Neurospora crassa NCU04059 Nucleoprotein TPR/MLP1 domain-containing protein

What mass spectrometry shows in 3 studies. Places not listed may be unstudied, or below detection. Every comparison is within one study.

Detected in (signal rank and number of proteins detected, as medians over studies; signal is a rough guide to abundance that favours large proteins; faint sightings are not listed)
* conidia	rank 250 of 3600 (1 study)
* mycelium	rank 530 of 3600 (1 study)
* cultured cells	rank 1200 of 3200 (2 studies, 1000 to 1300)